Title: Cystatin domain-containing protein (CST3), Macaca fascicularis

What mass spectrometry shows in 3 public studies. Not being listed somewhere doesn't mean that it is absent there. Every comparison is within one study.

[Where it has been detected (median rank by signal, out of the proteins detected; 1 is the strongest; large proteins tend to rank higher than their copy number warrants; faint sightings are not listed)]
• sperm | rank 350 of 1500 (1 study)
• liver | rank 2300 of 4300 (1 study)

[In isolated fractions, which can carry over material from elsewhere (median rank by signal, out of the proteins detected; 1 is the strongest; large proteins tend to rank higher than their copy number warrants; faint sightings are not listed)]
• cerebral cortex, synaptosomes | rank 870 of 7900 (1 study)

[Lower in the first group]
• sperm of adult cynomolgus macaques; cryopreservation without AFP III vs fresh: 6.1-fold (n=3)